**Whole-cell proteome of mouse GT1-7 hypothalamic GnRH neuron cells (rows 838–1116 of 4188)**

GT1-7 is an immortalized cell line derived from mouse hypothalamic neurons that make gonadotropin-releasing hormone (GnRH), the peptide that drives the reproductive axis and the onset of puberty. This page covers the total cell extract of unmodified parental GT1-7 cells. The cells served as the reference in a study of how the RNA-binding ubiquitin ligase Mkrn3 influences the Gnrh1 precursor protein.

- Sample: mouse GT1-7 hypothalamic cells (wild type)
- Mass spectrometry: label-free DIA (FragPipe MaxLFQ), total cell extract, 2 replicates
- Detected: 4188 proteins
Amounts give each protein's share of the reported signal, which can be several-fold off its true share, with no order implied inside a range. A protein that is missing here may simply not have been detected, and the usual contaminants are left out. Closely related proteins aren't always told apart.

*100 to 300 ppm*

| gene name | protein |
| --- | --- |
| Abcd3 | ATP-binding cassette sub-family D member 3 |
| Abcf1 | ATP-binding cassette sub-family F member 1 |
| Acaa2 | 3-ketoacyl-CoA thiolase, mitochondrial |
| Acat2 | Acetyl-CoA acetyltransferase, cytosolic |
| Acbd3 | Golgi resident protein GCP60 |
| Acot7 | Cytosolic acyl coenzyme A thioester hydrolase |
| Actr1b | Beta-centractin |
| Actr2 | Actin-related protein 2 |
| Actr3 | Actin-related protein 3 |
| Adpgk | ADP-dependent glucokinase |
| Afdn | Afadin |
| Aimp1 | Aminoacyl tRNA synthase complex-interacting multifunctional protein 1 |
| Akr1b8 | Aldose reductase-related protein 2 |
| Aldh9a1 | 4-trimethylaminobutyraldehyde dehydrogenase |
| Alg5 | Dolichyl-phosphate beta-glucosyltransferase |
| Ano10 | Anoctamin-10 |
| Api5 | Apoptosis inhibitor 5 |
| Apmap | Adipocyte plasma membrane-associated protein |
| Aqp1 | Aquaporin-1 |
| Arl6ip5 | PRA1 family protein 3 |
| Arl8a | ADP-ribosylation factor-like protein 8A |
| Arln | Sarcoplasmic/endoplasmic reticulum calcium ATPase regulator ARLN |
| Arpc1b | Actin-related protein 2/3 complex subunit 1B |
| Arpc2 | Actin-related protein 2/3 complex subunit 2 |
| Arpc5l | Actin-related protein 2/3 complex subunit 5-like protein |
| Atad1 | Outer mitochondrial transmembrane helix translocase |
| Atl2 | Atlastin-2 |
| Atp5if1 | ATPase inhibitor, mitochondrial |
| Atp6v1e1 | V-type proton ATPase subunit E 1 |
| Baz1b | Tyrosine-protein kinase BAZ1B |
| Bcas2 | Pre-mRNA-splicing factor SPF27 |
| Brcc3 | Lys-63-specific deubiquitinase BRCC36 |
| Btf3 | Transcription factor BTF3 |
| Bud31 | Protein BUD31 homolog |
| Camk2g | Calcium/calmodulin-dependent protein kinase type II subunit gamma |
| Cat | Catalase |
| Cbr1 | Carbonyl reductase [NADPH] 1 |
| Cbx1 | Chromobox protein homolog 1 |
| Ccar2 | Cell cycle and apoptosis regulator protein 2 |
| Cdc37 | Hsp90 co-chaperone Cdc37 |
| Cdc5l | Cell division cycle 5-like protein |
| Celf1 | CUGBP Elav-like family member 1 |
| Cfl2 | Cofilin-2 |
| Chchd3 | MICOS complex subunit Mic19 |
| Clic4 | Chloride intracellular channel protein 4 |
| Cnbp | CCHC-type zinc finger nucleic acid binding protein |
| Cnn3 | Calponin-3 |
| Cnpy3 | Protein canopy homolog 3 |
| Col8a1 | Collagen alpha-1(VIII) chain |
| Copb1 | Coatomer subunit beta |
| Copg1 | Coatomer subunit gamma-1 |
| Cpsf2 | Cleavage and polyadenylation specificity factor subunit 2 |
| Cpsf6 | Cleavage and polyadenylation specificity factor subunit 6 |
| Creld1 | Protein disulfide isomerase Creld1 |
| Ctps1 | CTP synthase 1 |
| Cuta | Protein CutA |
| Cux1 | Homeobox protein cut-like 1 |
| Cwc15 | Spliceosome-associated protein CWC15 homolog |
| Cx3cl1 | Fractalkine |
| Dag1 | Dystroglycan 1 |
| Daxx | Death domain-associated protein 6 |
| Dazap1 | DAZ-associated protein 1 |
| Ddb1 | DNA damage-binding protein 1 |
| Ddt | D-dopachrome decarboxylase |
| Dhfr | Dihydrofolate reductase |
| Dnaja1 | DnaJ homolog subfamily A member 1 |
| Dnajc10 | DnaJ homolog subfamily C member 10 |
| Dnmt1 | DNA (cytosine-5)-methyltransferase 1 |
| Dpp7 | Dipeptidyl peptidase 2 |
| Dpy30 | Protein dpy-30 homolog |
| Dpysl2 | Dihydropyrimidinase-related protein 2 |
| Dync1i2 | Cytoplasmic dynein 1 intermediate chain 2 |
| Ece1 | Endothelin-converting enzyme 1 |
| Ech1 | Delta(3,5)-Delta(2,4)-dienoyl-CoA isomerase, mitochondrial |
| Ect2 | Protein ECT2 |
| Edf1 | Endothelial differentiation-related factor 1 |
| Eif1 | Eukaryotic translation initiation factor 1 |
| Eif1ax | Eukaryotic translation initiation factor 1A, X-chromosomal |
| Eif2b1 | Translation initiation factor eIF2B subunit alpha |
| Eif2s1 | Eukaryotic translation initiation factor 2 subunit 1 |
| Eif3a | Eukaryotic translation initiation factor 3 subunit A |
| Eif3c | Eukaryotic translation initiation factor 3 subunit C |
| Eif3d | Eukaryotic translation initiation factor 3 subunit D |
| Eif3f | Eukaryotic translation initiation factor 3 subunit F |
| Eif3k | Eukaryotic translation initiation factor 3 subunit K |
| Eif3l | Eukaryotic translation initiation factor 3 subunit L |
| Eif4a2 | Eukaryotic initiation factor 4A-II |
| Eif4b | Eukaryotic translation initiation factor 4B |
| Eif4e | Eukaryotic translation initiation factor 4E |
| Eif4h | Eukaryotic translation initiation factor 4H |
| Eloc | Elongin-C |
| Emc1 | ER membrane protein complex subunit 1 |
| Emc2 | ER membrane protein complex subunit 2 |
| Emc3 | ER membrane protein complex subunit 3 |
| Emc8 | ER membrane protein complex subunit 8 |
| Etv6 | Transcription factor ETV6 |
| F3 | Tissue factor |
| Fabp5 | Fatty acid-binding protein 5 |
| Farp1 | FERM, ARHGEF and pleckstrin domain-containing protein 1 |
| Fdxr | NADPH:adrenodoxin oxidoreductase, mitochondrial |
| Fech | Ferrochelatase, mitochondrial |
| Fkbp8 | Peptidyl-prolyl cis-trans isomerase FKBP8 |
| Fkbp9 | Peptidyl-prolyl cis-trans isomerase FKBP9 |
| Flot2 | Flotillin-2 |
| Fstl1 | Follistatin-related protein 1 |
| Fubp1 | Far upstream element-binding protein 1 |
| Fxr1 | RNA-binding protein FXR1 |
| G3bp2 | Ras GTPase-activating protein-binding protein 2 |
| Gadd45gip1 | Large ribosomal subunit protein mL64 |
| Galnt2 | Polypeptide N-acetylgalactosaminyltransferase 2 |
| Gars1 | Glycine--tRNA ligase |
| Gcsh | Glycine cleavage system H protein, mitochondrial |
| Gdi2 | Rab GDP dissociation inhibitor beta |
| Get3 | ATPase GET3 |
| Gla | Alpha-galactosidase A |
| Glod4 | Glyoxalase domain-containing protein 4 |
| Gmds | GDP-mannose 4,6 dehydratase |
| Gspt1 | Eukaryotic peptide chain release factor GTP-binding subunit ERF3A |
| Gsta3 | Glutathione S-transferase A3 |
| Hdgfl2 | Hepatoma-derived growth factor-related protein 2 |
| Hibadh | 3-hydroxyisobutyrate dehydrogenase, mitochondrial |
| Hip1 | Huntingtin-interacting protein 1 |
| Hnrnpll | Heterogeneous nuclear ribonucleoprotein L-like |
| Hnrnpul1 | Heterogeneous nuclear ribonucleoprotein U-like protein 1 |
| Htra2 | Serine protease HTRA2, mitochondrial |
| Igf2r | Cation-independent mannose-6-phosphate receptor |
| Ikbip | Inhibitor of nuclear factor kappa-B kinase-interacting protein |
| Impdh2 | Inosine-5'-monophosphate dehydrogenase 2 |
| Ipo5 | Importin-5 |
| Iqgap1 | Ras GTPase-activating-like protein IQGAP1 |
| Ivd | Isovaleryl-CoA dehydrogenase, mitochondrial |
| Kgd4 | Alpha-ketoglutarate dehydrogenase component 4 |
| Kpna7 | Importin subunit alpha-8 |
| Lamb2 | Laminin subunit beta-2 |
| Lamtor2 | Ragulator complex protein LAMTOR2 |
| Letm1 | Mitochondrial proton/calcium exchanger protein |
| Lrp1 | Prolow-density lipoprotein receptor-related protein 1 |
| Luc7l2 | Putative RNA-binding protein Luc7-like 2 |
| Magt1 | Dolichyl-diphosphooligosaccharide--protein glycosyltransferase subunit MAGT1 |
| Maoa | Amine oxidase [flavin-containing] A |
| Map1lc3b | Microtubule-associated protein 1 light chain 3 beta |
| Mapre1 | Microtubule-associated protein RP/EB family member 1 |
| Mbnl1 | Muscleblind-like protein 1 |
| Micos13 | MICOS complex subunit MIC13 |
| Mmut | Methylmalonyl-CoA mutase, mitochondrial |
| Mpc2 | Mitochondrial pyruvate carrier 2 |
| Mpp2 | MAGUK p55 subfamily member 2 |
| Mrps15 | Small ribosomal subunit protein uS15m |
| Mta2 | Metastasis-associated protein MTA2 |
| Mtdh | Protein LYRIC |
| Myadm | Myeloid-associated differentiation marker |
| Naca | Nascent polypeptide-associated complex subunit alpha, muscle-specific form |
| Naga | Alpha-N-acetylgalactosaminidase |
| Ndufa13 | NADH dehydrogenase [ubiquinone] 1 alpha subcomplex subunit 13 |
| Ndufa5 | NADH dehydrogenase [ubiquinone] 1 alpha subcomplex subunit 5 |
| Ndufaf2 | NADH dehydrogenase [ubiquinone] 1 alpha subcomplex assembly factor 2 |
| Ndufb1 | NADH dehydrogenase [ubiquinone] 1 beta subcomplex subunit 1 |
| Ndufb4 | NADH dehydrogenase [ubiquinone] 1 beta subcomplex subunit 4 |
| Ndufc2 | NADH dehydrogenase [ubiquinone] 1 subunit C2 |
| Ndufs7 | NADH dehydrogenase [ubiquinone] iron-sulfur protein 7, mitochondrial |
| Nfs1 | Cysteine desulfurase |
| Nme1 | Nucleoside diphosphate kinase A |
| Nomo1 | BOS complex subunit NOMO1 |
| Nop10 | H/ACA ribonucleoprotein complex subunit 3 |
| Nop2 | 28S rRNA (cytosine-C(5))-methyltransferase |
| Nrp1 | Neuropilin-1 |
| Nsf | Vesicle-fusing ATPase |
| Nsfl1c | NSFL1 cofactor p47 |
| Nudt21 | Cleavage and polyadenylation specificity factor subunit 5 |
| Nup133 | Nuclear pore complex protein Nup133 |
| Nutf2 | Nuclear transport factor 2 |
| Pabpn1 | Polyadenylate-binding protein 2 |
| Paics | Bifunctional phosphoribosylaminoimidazole carboxylase/phosphoribosylaminoimidazole succinocarboxamide synthetase |
| Palm | Paralemmin-1 |
| Park7 | Parkinson disease protein 7 homolog |
| Parp1 | Poly [ADP-ribose] polymerase 1 |
| Pcmt1 | Protein-L-isoaspartate(D-aspartate) O-methyltransferase |
| Pdap1 | 28 kDa heat- and acid-stable phosphoprotein |
| Pdlim7 | PDZ and LIM domain protein 7 |
| Pdxdc1 | Pyridoxal-dependent decarboxylase domain-containing protein 1 |
| Pfdn2 | Prefoldin subunit 2 |
| Pgam5 | Serine/threonine-protein phosphatase PGAM5, mitochondrial |
| Pgd | 6-phosphogluconate dehydrogenase, decarboxylating |
| Pgm1 | Phosphoglucomutase-1 |
| Phf5a | PHD finger-like domain-containing protein 5A |
| Plaur | Urokinase plasminogen activator surface receptor |
| Plgrkt | Plasminogen receptor (KT) |
| Plrg1 | Pleiotropic regulator 1 |
| Plscr3 | Phospholipid scramblase 3 |
| Pmpca | Mitochondrial-processing peptidase subunit alpha |
| Pnn | Pinin |
| Pofut1 | GDP-fucose protein O-fucosyltransferase 1 |
| Poglut1 | Protein O-glucosyltransferase 1 |
| Ppid | Peptidyl-prolyl cis-trans isomerase D |
| Ppp1cc | Serine/threonine-protein phosphatase PP1-gamma catalytic subunit |
| Praf2 | PRA1 family protein 2 |
| Prpf40a | Pre-mRNA-processing factor 40 homolog A |
| Prpf6 | Pre-mRNA-processing factor 6 |
| Psmb7 | Proteasome subunit beta type-7 |
| Psmb8 | Proteasome subunit beta type-8 |
| Psmc3 | 26S proteasome regulatory subunit 6A |
| Psmd3 | 26S proteasome non-ATPase regulatory subunit 3 |
| Pspc1 | Paraspeckle component 1 |
| Ptk7 | Inactive tyrosine-protein kinase 7 |
| Ptms | Parathymosin |
| Ptrh2 | Peptidyl-tRNA hydrolase 2, mitochondrial |
| Qki | KH domain-containing RNA-binding protein QKI |
| Rab34 | Ras-related protein Rab-34 |
| Rangap1 | Ran GTPase-activating protein 1 |
| Raver1 | Ribonucleoprotein PTB-binding 1 |
| Rbm8a | RNA-binding protein 8A |
| Renbp | N-acylglucosamine 2-epimerase |
| Rfc5 | Replication factor C subunit 5 |
| Romo1 | Reactive oxygen species modulator 1 |
| Rpl37 | Large ribosomal subunit protein eL37 |
| Rtcb | RNA-splicing ligase RtcB homolog |
| Ruvbl2 | RuvB-like 2 |
| Sar1a | Small COPII coat GTPase SAR1A |
| Scamp3 | Secretory carrier-associated membrane protein 3 |
| Scfd1 | Sec1 family domain-containing protein 1 |
| Sdhc | Succinate dehydrogenase cytochrome b560 subunit, mitochondrial |
| Sdhd | Succinate dehydrogenase [ubiquinone] cytochrome b small subunit, mitochondrial |
| Sec11a | Signal peptidase complex catalytic subunit SEC11A |
| Sec61g | Protein transport protein Sec61 subunit gamma |
| Sec63 | Translocation protein SEC63 homolog |
| Septin2 | Septin-2 |
| Serbp1 | SERPINE1 mRNA-binding protein 1 |
| Sf3a3 | Splicing factor 3A subunit 3 |
| Slc12a2 | Solute carrier family 12 member 2 |
| Slc25a12 | Electrogenic aspartate/glutamate antiporter SLC25A12, mitochondrial |
| Slc33a1 | Acetyl-coenzyme A transporter 1 |
| Smc1a | Structural maintenance of chromosomes protein 1A |
| Smc3 | Structural maintenance of chromosomes protein 3 |
| Smchd1 | Structural maintenance of chromosomes flexible hinge domain-containing protein 1 |
| Smpd2 | Sphingomyelin phosphodiesterase 2 |
| Snrnp40 | U5 small nuclear ribonucleoprotein 40 kDa protein |
| Snrpa1 | U2 small nuclear ribonucleoprotein A' |
| Snrpb2 | U2 small nuclear ribonucleoprotein B'' |
| Son | Protein SON |
| Sparc | SPARC |
| Spcs1 | Signal peptidase complex subunit 1 |
| Sqor | Sulfide:quinone oxidoreductase, mitochondrial |
| Srprb | Signal recognition particle receptor subunit beta |
| Srrt | Serrate RNA effector molecule homolog |
| Ssr3 | Translocon-associated protein subunit gamma |
| Stoml2 | Stomatin-like protein 2, mitochondrial |
| Stt3a | Dolichyl-diphosphooligosaccharide--protein glycosyltransferase subunit STT3A |
| Stub1 | E3 ubiquitin-protein ligase CHIP |
| Stx12 | Syntaxin-12 |
| Stx7 | Syntaxin-7 |
| Sucla2 | Succinate--CoA ligase [ADP-forming] subunit beta, mitochondrial |
| Supt16h | FACT complex subunit SPT16 |
| Tamm41 | Phosphatidate cytidylyltransferase, mitochondrial |
| Tbca | Tubulin-specific chaperone A |
| Tcof1 | Treacle protein |
| Tfam | Transcription factor A, mitochondrial |
| Thop1 | Thimet oligopeptidase |
| Timm10 | Mitochondrial import inner membrane translocase subunit Tim10 |
| Timm50 | Mitochondrial import inner membrane translocase subunit TIM50 |
| Timm9 | Mitochondrial import inner membrane translocase subunit Tim9 |
| Tmem258 | Dolichyl-diphosphooligosaccharide--protein glycosyltransferase subunit TMEM258 |
| Tmod3 | Tropomodulin-3 |
| Tmx4 | Thioredoxin-related transmembrane protein 4 |
| Tomm40 | Mitochondrial import receptor subunit TOM40 homolog |
| Tor1aip1 | Torsin-1A-interacting protein 1 |
| Tpp2 | Tripeptidyl-peptidase 2 |
| Tra2a | Transformer-2 protein homolog alpha |
| Trip12 | E3 ubiquitin-protein ligase TRIP12 |
| Tsfm | Elongation factor Ts, mitochondrial |
| Txnl1 | Thioredoxin-like protein 1 |
| Ube2v1 | Ubiquitin-conjugating enzyme E2 variant 1 |
| Ugdh | UDP-glucose 6-dehydrogenase |
| Upf1 | Regulator of nonsense transcripts 1 |
| Uqcrb | Cytochrome b-c1 complex subunit 7 |
| Vkorc1 | Vitamin K epoxide reductase complex subunit 1 |
| Wbp11 | WW domain-binding protein 11 |
| Xrn2 | 5'-3' exoribonuclease 2 |
| Zmpste24 | CAAX prenyl protease 1 homolog |
| Zyx | Zyxin |